**POLR2C (DNA-directed RNA polymerase II subunit RPB3) in Bos taurus**

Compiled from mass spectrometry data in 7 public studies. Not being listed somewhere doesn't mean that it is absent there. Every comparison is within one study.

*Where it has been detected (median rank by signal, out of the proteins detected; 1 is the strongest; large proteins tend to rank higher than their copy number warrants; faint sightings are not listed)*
MDBK cells (Bos taurus with Caprine alphaherpesvirus 1) [no. 1300 of 3100 (1 study)]
MDBK cells [no. 1300 of 3100 (1 study)]
soft palate epithelial cells (Bos taurus with Foot-and-mouth disease virus) [no. 1200 of 2400 (1 study)]
myoblasts [no. 1900 of 4800 (1 study)]
testis [no. 2100 of 4400 (1 study)]
arcuate nucleus [no. 2700 of 4300 (1 study)]
kidney [no. 3300 of 5200 (1 study)]

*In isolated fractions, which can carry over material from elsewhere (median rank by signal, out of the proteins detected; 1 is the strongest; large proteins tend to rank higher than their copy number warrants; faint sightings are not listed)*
endometrium, decellularized extracellular matrix [no. 150 of 1900 (1 study)]
oviduct, decellularized extracellular matrix [no. 260 of 2500 (1 study)]
ovarian cortex, decellularized extracellular matrix [no. 230 of 1900 (1 study)]
ovarian medulla, decellularized extracellular matrix [no. 280 of 2200 (1 study)]

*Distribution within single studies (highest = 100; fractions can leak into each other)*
endometrium decellularized extracellular matrix 100, ovarian cortex decellularized extracellular matrix 96, oviduct decellularized extracellular matrix 57, ovarian medulla decellularized extracellular matrix 49

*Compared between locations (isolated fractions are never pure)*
endometrium vs oviduct, in Bos taurus decellularized extracellular matrix: 1.7-fold higher (n=10)